# Proteins co-immunoprecipitated with HA-tagged Mmm2a from Trichomonas vaginalis

Trichomonas vaginalis is an anaerobic parasitic protist that carries hydrogenosomes instead of typical mitochondria. Mmm2 is an SMP-domain subunit of the ER-mitochondria encounter structure (ERMES) that in yeast sits at the mitochondrial outer membrane; this parasite has two Mmm2 paralogs, and Mmm2a is one. HA-tagged Mmm2a was expressed, cells were crosslinked with DSP, and anti-HA immunoprecipitates were compared with those from wild-type cells handled identically.

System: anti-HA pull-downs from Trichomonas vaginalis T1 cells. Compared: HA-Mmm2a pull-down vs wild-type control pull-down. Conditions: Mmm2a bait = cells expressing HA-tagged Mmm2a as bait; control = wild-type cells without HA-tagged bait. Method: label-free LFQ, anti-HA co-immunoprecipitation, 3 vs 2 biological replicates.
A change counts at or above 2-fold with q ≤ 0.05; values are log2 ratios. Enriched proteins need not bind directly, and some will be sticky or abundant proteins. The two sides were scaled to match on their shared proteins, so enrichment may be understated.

Of 619 proteins compared, 60 were enriched.

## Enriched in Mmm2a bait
- TVAG_291920 – heat shock protein 70kD, putative: +5.1, 3/3 agree
- TVAG_305730 – chaperone protein DNAj, putative: +4.4, 3/3 agree
- TVAG_317210 – DNAj/HSP40, putative: +3.4, 3/3 agree
- TVAG_220990 – chaperone binding protein, putative: +3.3, 3/3 agree
- TVAG_163000 – heat shock protein, putative: +3.0, 3/3 agree
- TVAG_069560 – O-linked N-acetylglucosamine transferase, ogt, putative: +3.0, 3/3 agree
- TVAG_153560 – heat shock protein, putative: +2.9, 3/3 agree
- TVAG_049830 – disulfide oxidoreductase, putative: +2.9, 3/3 agree
- TVAG_212480 – RuvB-like helicase: +2.7, 3/3 agree
- TVAG_452020 – Uncharacterized protein: +2.6, 3/3 agree
- TVAG_155010 – heat shock protein, putative: +2.6, 3/3 agree
- TVAG_232840 – thioredoxin, putative: +2.5, 3/3 agree
- TVAG_473460 – Prefoldin subunit family protein: +2.5, 3/3 agree
- TVAG_044510 – heat shock protein 70 (HSP70)-4, putative: +2.4, 3/3 agree
- TVAG_454490 – purine nucleoside phosphorylase, putative: +2.4, 3/3 agree
- TVAG_196270 – tubulin epsilon chain, putative: +2.4, 3/3 agree
- TVAG_232800 – RuvB-like helicase: +2.1, 3/3 agree
- TVAG_318870 – spermatogenesis associated factor, putative: +2.0, 3/3 agree
- TVAG_286480 – Uncharacterized protein: +1.8, 3/3 agree
- TVAG_083490 – thymidine kinase, putative: +1.7, 3/3 agree
- TVAG_373270 – Ubiquitin-like domain-containing protein: +1.6, 3/3 agree
- TVAG_000750 – prefoldin subunit, putative: +1.6, 3/3 agree
- TVAG_150300 – Glycine-rich protein, putative: +1.5, 3/3 agree
- TVAG_152430 – lysyl-tRNA synthetase, putative: +1.5, 3/3 agree
- TVAG_139320 – heat shock protein, putative: +1.5, 3/3 agree
- TVAG_277930 – CS domain-containing protein: +1.4, 3/3 agree
- TVAG_277370 – KE2 family protein: +1.4, 3/3 agree
- TVAG_440600 – calicylin binding protein, putative: +1.4, 3/3 agree
- TVAG_445420 – serine/threonine protein phosphatase, putative: +1.3, 3/3 agree
- TVAG_008680 – tubulin alpha chain, putative: +1.3, 3/3 agree
- TVAG_580280 – Rab6, putative: +1.3, 3/3 agree
- TVAG_274750 – GTP-binding protein alpha subunit, gna, putative: +1.3, 3/3 agree
- TVAG_303600 – chaperonin containing t-complex protein 1, zeta subunit, tcpz, putative: +1.3, 3/3 agree
- TVAG_368970 – peptidylprolyl isomerase, putative: +1.3, 3/3 agree
- TVAG_262370 – Uncharacterized protein: +1.2, 3/3 agree
- TVAG_147070 – chaperonin containing t-complex protein 1, delta subunit, tcpd, putative: +1.2, 3/3 agree
- TVAG_110140 – ubiquitin, putative: +1.2, 3/3 agree
- TVAG_178890 – chaperonin, putative: +1.2, 3/3 agree
- TVAG_262220 – ADP-ribosylation factor, arf, putative: +1.2, 3/3 agree
- TVAG_353990 – Deoxynucleoside kinase domain-containing protein: +1.2, 3/3 agree
- TVAG_114310 – peroxiredoxins, prx-1, prx-2, prx-3, putative: +1.1, 3/3 agree
- TVAG_030480 – Phage shock protein E precursor, putative: +1.1, 3/3 agree
- TVAG_167080 – beta-tubulin cofactor D, putative: +1.1, 3/3 agree
- TVAG_466660 – chaperonin, putative: +1.1, 3/3 agree
- TVAG_146890 – bsu-protein phosphatase, putative: +1.1, 2/2 agree
- TVAG_159810 – small GTPase RAB, putative: +1.0, 3/3 agree
- TVAG_402580 – ribonucleoside-diphosphate reductase alpha chain, putative: +1.0, 3/3 agree
- TVAG_350510 – chaperonin containing t-complex protein 1, eta subunit, tcph, putative: +1.0, 3/3 agree
- TVAG_272330 – chaperonin containing t-complex protein 1, delta subunit, tcpd, putative: +1.0, 3/3 agree

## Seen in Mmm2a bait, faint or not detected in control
- TVAG_217400 – SMP-LTD domain-containing protein: 3/3 replicates
- TVAG_192370 – Uncharacterized protein: 3/3 replicates
- TVAG_197670 – Mitochondrial carrier protein: 3/3 replicates
- TVAG_340380 – Uncharacterized protein: 3/3 replicates
- TVAG_063260 – DML1/Misato tubulin domain-containing protein: 3/3 replicates
- TVAG_190830 – CS domain-containing protein: 3/3 replicates
- TVAG_190330 – lipid A export ATP-binding/permease protein msba, putative: 3/3 replicates
- TVAG_155060 – 60S ribosomal protein L12, putative: 3/3 replicates
- TVAG_020600 – Uncharacterized protein: 3/3 replicates
- TVAG_214300 – Sel1 repeat family protein: 3/3 replicates
- TVAG_426760 – histone deacetylase, putative: 3/3 replicates

An SMP-LTD domain protein and a mitochondrial carrier family protein were detected only with the bait, fitting an ERMES subunit associated with the hydrogenosomal membrane. The strongest enrichment is of Hsp70 chaperones and DnaJ co-chaperones, joined by prefoldin subunits and RuvB-like helicases, a chaperone network that frequently associates with overexpressed tagged proteins and need not reflect ERMES function.